**Carbonic anhydrase-related protein (CA8) in Homo sapiens**

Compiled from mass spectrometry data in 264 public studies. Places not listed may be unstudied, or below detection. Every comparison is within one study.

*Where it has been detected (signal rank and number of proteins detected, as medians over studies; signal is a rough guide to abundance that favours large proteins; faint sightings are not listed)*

- Purkinje cells — rank 180 of 3400 (1 study)
- cerebellar white matter — rank 240 of 890 (1 study)
- cerebellar cortex — rank 290 of 1100 (2 studies, 140 to 440)
- cerebellum — rank 620 of 3700 (5 studies, 300 to 670)
- LGG275 astrocytoma cells — rank 870 of 5300 (1 study)
- H460 cells — rank 1100 of 6500 (1 study)
- pancreatic islets — rank 1300 of 6900 (1 study)
- EOL-1 cells — rank 1200 of 5900 (1 study)
- KARPAS-45 cells — rank 900 of 3400 (1 study)
- SK-MEL-2 cells — rank 1300 of 6600 (1 study)
- Panc-1 cells — rank 1300 of 5600 (8 studies, middle half 1100 to 1500)
- K562 cells — rank 1400 of 5900 (21 studies, middle half 920 to 1900)
- imBMEP-A cells — rank 1000 of 3500 (1 study)
- Caki-2 cells — rank 1000 of 3300 (1 study)
- SK-MEL-28 cells — rank 1900 of 11000 (1 study)
- 451Lu cells — rank 1200 of 4000 (1 study)
- MelJuSo cells — rank 1500 of 6700 (1 study)
- LPS141 cells — rank 1500 of 6600 (1 study)
- OMM2.5 cells — rank 1100 of 3400 (1 study)
- KG-1 cells — rank 1500 of 6000 (1 study)
- SUP-T1 cells — rank 1000 of 2700 (2 studies, 940 to 1100)
- KURAMOCHI cells — rank 1500 of 5100 (1 study)
- tear fluid — rank 1100 of 3000 (5 studies, 850 to 1900)
- occipital cortex — rank 1300 of 3800 (1 study)
- ME-1 cells — rank 1700 of 5800 (1 study)
- TT cells — rank 2100 of 8100 (1 study)
- A549-ACE2 cells (Homo sapiens with Severe acute respiratory syndrome-related coronavirus) — rank 1900 of 5700 (1 study)
- PEER cells — rank 1500 of 3400 (1 study)
- differentiated neural progenitor cells — rank 2000 of 5900 (1 study)
- colon organoids — rank 2200 of 7500 (1 study)
- bone marrow reticulocytes — rank 1100 of 1700 (1 study)
- rectal cancer — rank 1700 of 4000 (1 study)
- UT-7 cells — rank 2000 of 5900 (1 study)
- Kasumi-1 cells — rank 1900 of 5200 (2 studies, 1100 to 2700)
- HEK293T cells — rank 2100 of 6000 (30 studies, middle half 1700 to 3000)
- MDA-MB-415 cells — rank 1700 of 4000 (1 study)
- Flp-In 293 cells — rank 2400 of 7700 (1 study)
- PANC-1 and stellate cell co-culture — rank 1300 of 2200 (1 study)
- glioma stem cells — rank 2400 of 7000 (3 studies, 2400 to 6900)
- choroid plexus organoids — rank 2300 of 6300 (1 study)
- COR-L24 cells — rank 2700 of 8500 (1 study)
- HSB-2 cells — rank 1700 of 3300 (1 study)
- NCI-H660 cells — rank 2900 of 9500 (1 study)
- A549-ACE2 cells (Homo sapiens with Severe acute respiratory syndrome coronavirus 2) — rank 2200 of 5400 (2 studies, 1800 to 2500)
- MEG-01 cells — rank 2500 of 7300 (2 studies, 2100 to 3000)
- A549 cells (Homo sapiens with Severe acute respiratory syndrome coronavirus 2) — rank 1900 of 4100 (2 studies, 1500 to 2300)
- colorectal tumor — rank 3000 of 10000 (1 study)
- A549-ACE2 cells — rank 2300 of 5400 (2 studies, 1900 to 2600)
- Jurkat cells — rank 2500 of 6500 (13 studies, middle half 1800 to 3200)
- ovarian tumor — rank 2500 of 6400 (1 study)
- JHOC-5 cells — rank 2600 of 6900 (2 studies, 1600 to 3600)
- HEK293 cells — rank 2600 of 6700 (38 studies, middle half 1600 to 3500)
- mammary epithelial and breast cancer cell lines — rank 2100 of 4300 (1 study)
- low-grade serous ovarian cancer cells — rank 1900 of 3400 (1 study)
- SK-MEL-239 cells — rank 2200 of 4700 (1 study)
- NB4 cells — rank 2600 of 6000 (1 study)
- HEL92.1.7 cells — rank 2500 of 5800 (1 study)
- T47D cells — rank 2300 of 4800 (4 studies, 1800 to 4300)
- SU.86.86 cells — rank 3000 of 7900 (1 study)
- hematopoietic stem cells — rank 2000 of 3500 (1 study)
- HEK293 Flp-In cells — rank 3100 of 8400 (1 study)
- prostate cancer organoids — rank 2900 of 7100 (1 study)
- A549 cells (Homo sapiens with Influenza A virus) — rank 2900 of 7100 (4 studies, 2600 to 5700)
- Flp-In T-REx 293 cells — rank 3300 of 8300 (1 study)
- medulla oblongata — rank 2000 of 2900 (1 study)
- KM12C cells — rank 3000 of 6800 (1 study)
- PLB-985 cells — rank 2800 of 5900 (1 study)
- SK-BR-3 cells — rank 2100 of 3200 (1 study)
- melanoma — rank 3300 of 7400 (2 studies, 1800 to 4700)
- NCI-H2030 cells — rank 2700 of 5000 (1 study)
- MCF7 cells — rank 3300 of 7200 (3 studies, 3000 to 3600)
- hippocampal graft (Homo sapiens with Mus musculus) — rank 3400 of 7600 (1 study)
- QBI-293 cells — rank 3300 of 7000 (1 study)
- HL-60 cells — rank 2900 of 5500 (4 studies, 1000 to 3100)
- glioblastoma stem cells — rank 2300 of 3400 (1 study)
- CCRF-CEM cells — rank 2400 of 3600 (1 study)
- A549 cells (Homo sapiens with Influenza B virus) — rank 2900 of 5300 (1 study)
- brainstem — rank 2600 of 4000 (1 study)
- A549 cells — rank 3400 of 6900 (17 studies, middle half 2800 to 4200)
- THP-1 cells — rank 2500 of 3800 (3 studies, 910 to 2800)
- white matter — rank 3500 of 6900 (1 study)
- HMC3 cells — rank 3800 of 8200 (1 study)
- KBM-7 cells — rank 3700 of 7500 (1 study)
- cerebral organoids — rank 3300 of 6100 (3 studies, 2400 to 5400)
- HEK293T cells (Homo sapiens with Severe acute respiratory syndrome coronavirus 2) — rank 3100 of 5200 (1 study)
- T-REx-293 cells — rank 3600 of 7100 (2 studies, 3200 to 3900)
- glioblastoma cells — rank 3500 of 6800 (2 studies, 2800 to 4200)
- HCC1937 cells — rank 2700 of 4100 (1 study)
- colorectal cancer organoids — rank 3400 of 6200 (1 study)
- MOLT-4 cells — rank 3400 of 6100 (1 study)
- Ishikawa cells — rank 3600 of 6800 (1 study)
- ML-2 cells — rank 3400 of 5800 (1 study)
- mobilized peripheral blood CD34+ cells — rank 4100 of 8300 (1 study)
- BT-474 cells — rank 4000 of 8000 (2 studies, 3900 to 4000)
- 22Rv1 cells — rank 3900 of 7300 (1 study)
- HEK293A cells — rank 3000 of 4400 (1 study)
- GAMG cells — rank 3800 of 7000 (2 studies, 3400 to 4300)
- SKM-1 cells — rank 3600 of 6000 (1 study)
- granulosa cells — rank 3500 of 5700 (1 study)
- Ewing sarcoma cells — rank 4000 of 7300 (1 study)
- NIH:OVCAR-3 cells — rank 3300 of 4900 (1 study)
- A549 cells (Homo sapiens with Simian adenovirus Y25 with Severe acute respiratory syndrome coronavirus 2) — rank 3800 of 6400 (1 study)
- HAP1 cells — rank 4200 of 7600 (5 studies, 2200 to 5800)
- SET-2 cells — rank 3800 of 5900 (1 study)
- HEL cells — rank 3700 of 5500 (1 study)
- LP-1 cells — rank 4700 of 8100 (1 study)
- Caco-2 cells — rank 4500 of 7400 (1 study)
- TEX cells — rank 4400 of 6800 (1 study)
- JJN-3 cells — rank 4900 of 8400 (1 study)
- SW620 cells — rank 4600 of 7300 (2 studies, 3700 to 5400)
- exocrine pancreas — rank 4500 of 6700 (1 study)
- 293T cells (Homo sapiens with Severe acute respiratory syndrome coronavirus 2) — rank 4800 of 7600 (1 study)
- 293T cells — rank 4800 of 7600 (1 study)
- iPSC-derived neuronal cells — rank 4900 of 7600 (1 study)
- Caco-2 cells (Homo sapiens with Severe acute respiratory syndrome coronavirus 2) — rank 4900 of 7400 (1 study)
- embryoid bodies — rank 5500 of 9000 (1 study)
- induced pluripotent stem cells — rank 5200 of 7900 (4 studies, 3300 to 5700)
- prostate cancer cells — rank 5700 of 9600 (1 study)
- LS180 cells — rank 6100 of 11000 (1 study)
- SW480 cells — rank 5500 of 8500 (2 studies, 5000 to 5900)
- breast — rank 5100 of 7300 (1 study)
- NCI-H929 cells — rank 5600 of 8500 (1 study)
- NALM-6 cells — rank 5500 of 8100 (1 study)
- U2OS cells — rank 5500 of 8000 (1 study)
- OCI-Ly1 cells — rank 5500 of 7900 (1 study)
- HUVEC — rank 5800 of 8500 (1 study)
- embryonic stem cells — rank 6000 of 9000 (1 study)
- Huh7 cells — rank 7600 of 11000 (1 study)

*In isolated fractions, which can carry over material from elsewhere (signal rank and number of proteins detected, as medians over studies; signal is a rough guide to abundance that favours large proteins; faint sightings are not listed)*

- NCI-H2081 cells, culture medium — rank 430 of 1400 (1 study)

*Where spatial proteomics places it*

- cytosol — Flp-In 293 cells, HEK293 cells, A549 cells

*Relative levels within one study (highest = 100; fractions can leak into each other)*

- skin cancer cell lines 100, haematopoietic and lymphoid cancer cell lines 40, breast cancer cell lines 39, endometrium cancer cell lines 32, down to pleura cancer cell lines 15
- HCC1143 cells 100, CAL-51 cells 77, HCC1419 cells 41, T47D cells 34, down to BT-20 cells 16
- HCC1599 cells 100, HCC2157 cells 45, MDA-MB-453 cells 43, SUM185PE cells 36, down to MDA-MB-468 cells 16
- EOL-1 cells 100, KG-1 cells 69, ME-1 cells 61, UT-7 cells 45, down to OCI-AML5 cells 2
- SK-MEL-1 cells 100, G-361 cells 91, SH-4 cells 55, SK-MEL-3 cells 29, down to RPMI-7951 cells 12
- PEER cells 100, MOLT-13 cells 96, A3 cells 72, MOLT-14 cells 66, down to HPB-ALL cells 5
- cerebellar cortex 100, cerebellar white matter 42
- HEK293T cells 100, Jurkat cells 81, CAL-33 cells 58
- HEK293T cells 100, U2OS cells 8, HCT116 cells 7, RPE1 cells 2
- SNU-182 cells 100, PH5CH hepatocytes 15, HLE cells 11
- SK-MEL-2 cells 100, K562 cells 84, Jurkat cells 61, LPS141 cells 33, down to MCF7 cells 5
- PANC-1 cells 100, HPAC cells 2
- Jurkat cells 100, K562 cells 92, HEK293 cells 42, GAMG cells 13, down to MCF7 cells 1
- SNU-182 cells 100, PH5CH-LTm cells 29, PH5CH cells 14, HLE cells 11
- K562 cells 100, NOMO-1 cells 8, MOLM-16 cells 8

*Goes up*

- 22Rv1 prostate cancer cells vs benign RWPE-1 cells, both in MEM — human 22Rv1 prostate cancer cells vs human RWPE-1 benign prostate epithelial cells — quantified only in 22Rv1 (n=3)
- PR8 wild-type influenza A virus infection vs mock — human A549 cells — 1.7-fold (n=6)
- PR8 virus with NS1 F103/M106 infection vs mock — human A549 cells — 1.6-fold (n=6)
- day 120 vs day 0 of differentiation — human cerebral organoids derived from stem cells — 2.2-fold (n=4)
- embryoid bodies vs iPSCs — embryoid bodies differentiated from human hi12 iPSCs vs human hi12 induced pluripotent stem cells — 1.9-fold (n=3)
- embryoid body differentiation vs undifferentiated stem cells — embryoid bodies differentiated from human H9 embryonic stem cells vs human H9 embryonic stem cells — 1.4-fold (n=3)
- cerebral amyloid angiopathy vs non-demented controls (Braak 0-3) — frontal cortex tissue homogenates from human donors — 1.6-fold (n=5)
- DMAC1 knockout vs wild type — human HEK293T cells — 1.8-fold (n=3)
- NDUFB10 knockout vs wild type — human HEK293T cells — 1.6-fold (n=3)
- 10-fold excess cysteine vs complete medium (24 h) — human HEK293T cells — 1.6-fold (n=4)
- elesclomol with CuCl2 vs vehicle (DMSO) — human HT-1080 fibrosarcoma cells — 1.9-fold (n=3)
- iPSC 201B7 vs parental dermal fibroblasts — human induced pluripotent stem cells 201B7 vs human dermal fibroblasts HDF1388 in culture — quantified only in iPSC (n=3)
- ML792 (400 nM, 48 h) vs DMSO vehicle — human ChiPS4 induced pluripotent stem cells — quantified only in ML792 48 h (n=4)
- day 17 of differentiation vs day 0 — human induced pluripotent stem cells differentiated into keratinocytes in culture — 3.4-fold (n=5)
- ATP6V1E1 knockdown vs non-targeting control — lysosomes isolated by Lyso-IP from human K562 CRISPRi cells (total lysosomal extract) — 1.6-fold (n=3)
- large cell neuroendocrine carcinoma vs adenocarcinoma — early-stage non-small cell lung cancer tumours — 2.3-fold (n=10)
- EZH2 inhibitor vs DMSO — human OCI-Ly18 diffuse large B cell lymphoma cells — 2-fold (n=4)
- DOT1L inhibitor plus EZH2 inhibitor vs DMSO — human OCI-Ly18 diffuse large B cell lymphoma cells — 2.6-fold (n=4)
- signet ring carcinoma cells vs non-cancerous epithelial cells — laser-microdissected cells from formalin-fixed prostate tissue of a patient with signet ring cell carcinoma — quantified only in signet ring cells (n=3)
- day 3 vs day 0 of neuronal induction, 2D culture — human ReNcell neural stem cells differentiated into neurons — 3.1-fold (n=2)
- day 8 vs day 0 of neuronal induction, 2D culture — human ReNcell neural stem cells differentiated into neurons — 4.2-fold (n=2)
- day 18 vs day 0 of neuronal induction, 2D culture — human ReNcell neural stem cells differentiated into neurons — 6.3-fold (n=2)
- day 3 vs day 0 of neuronal induction, 3D culture — human ReNcell neural stem cells differentiated into neurons — 3.2-fold (n=2); this study has 2 more such comparisons
- FGF3 for 72 h vs untreated, wild type — human T47D breast cancer cells — 1.8-fold (n=3)
- FGF7 for 72 h vs untreated, wild type — human T47D breast cancer cells — 1.9-fold (n=3)
- FGF10 for 72 h vs untreated, wild type — human T47D breast cancer cells — 1.9-fold (n=3)
- semantic dementia vs non-demented controls — laser-microdissected grey matter of temporal cortex from human post-mortem brain — 2-fold (n=22)
- early-onset Alzheimer's disease vs age-matched cognitively unimpaired younger controls — post-mortem middle temporal lobe grey matter from human donors — 2-fold (n=11)
- late-onset Alzheimer's disease vs age-matched cognitively unimpaired older controls — post-mortem middle temporal lobe grey matter from human donors — 1.6-fold (n=31)
- 2% DMSO vs N2B27 medium without DMSO — human naive pluripotent stem cells differentiated in 2D culture toward trophectoderm — 3.5-fold

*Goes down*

- dexamethasone (1 µM, 48 h) vs untreated — human A549 lung adenocarcinoma cells — 2.1-fold (n=4)
- 20 µM E2 vs untreated — human BT474 breast cancer cells — 2.9-fold (n=4)
- SARS-CoV-2 infection (24 h) vs mock — human Caco-2 cells — 1.3-fold (n=3)
- differentiated cells vs stem cells — differentiated epithelial cells of human colon organoids grown in vitro vs stem cells of human colon organoids grown in vitro — 2.1-fold (n=3)
- cortical organoids (IDMA medium) vs undifferentiated iPSCs — 10-week cortical organoids differentiated from human induced pluripotent stem cells vs human induced pluripotent stem cells (UCLiOO017-A-1 line) — quantified only in iPSC (n=3)
- embryoid body differentiation vs undifferentiated stem cells — embryoid bodies differentiated from human HS980 embryonic stem cells vs human HS980 embryonic stem cells — 1.6-fold (n=3)
- chronic heat stress 39 °C for 4 days vs 37 °C, wild type — human HEK293T cells — 1.5-fold (n=3)
- cPDS vs untreated — human HEK293T cells — 1.6-fold (n=5)
- NDUFS2 knockout vs wild type — human HEK293T cells — 2.1-fold (n=3)
- day 7 vs day 0 of differentiation — human imBMEP-A immortalized bone marrow erythroid progenitor cells — 4.3-fold (n=8)
- day 7 of neuronal induction vs undifferentiated iPSCs — human iPSC-derived cells carrying doxycycline-inducible NGN2, cultured feeder-free — quantified only in iPSC (n=3)
- day 14 of neuronal induction vs undifferentiated iPSCs — human iPSC-derived cells carrying doxycycline-inducible NGN2, cultured feeder-free — 1.6-fold (n=3)
- day 3 of neuronal differentiation vs undifferentiated iPSCs — human KOLF2.1J iPSCs differentiated into neurons in culture — quantified only in day 0 (n=5)
- tamoxifen-resistant (TAMR) vs parental, both serum-starved and unstimulated — human MCF7 breast cancer cells — 9.7-fold (n=3)
- tamoxifen-resistant (TAMR) cells with 4-hydroxytamoxifen vs parental cells in normal medium — human MCF7 breast cancer cells — 7.4-fold (n=3)
- compound T (48 h) vs DMSO — human NCI-H660 cells — 1.7-fold (n=3)
- SW620 vs SW480 cells — human SW620 colorectal adenocarcinoma cells vs human SW480 colorectal adenocarcinoma cells — 1.4-fold (n=3)
- Pladienolide B (1.5 nM, 48 h) vs untreated — human SW620 colorectal adenocarcinoma cells — 1.7-fold (n=3)
- 1 nM R1881 for 28 h vs DMSO — human VCaP prostate cancer cells after 2 days in hormone-deprived medium — 2.3-fold (n=3)

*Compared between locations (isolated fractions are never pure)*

- nuclear fraction vs cytoplasmic fraction — Homo sapiens HEK293F cells — 4.6-fold lower (n=4)
- Huh-7 Lunet hepatoma cells vs HEK293 cells — Homo sapiens — quantified only in HEK293 (n=4)
- 100,000 g pellet vs 10,000 g pellet — extracellular vesicles from conditioned medium of human Jurkat cells — 2.1-fold higher (n=3)
- KURAMOCHI vs NIHOVCAR3 cells — Homo sapiens — 4.1-fold higher (n=6)
- KURAMOCHI vs CAOV3 cells — Homo sapiens — quantified only in KURAMOCHI (n=6)
- islets vs exocrine tissue, non-pregnant — Homo sapiens — 3.8-fold higher (n=6)
- type II vs type I fibers, before training — Homo sapiens skeletal muscle — 1.6-fold higher (n=12)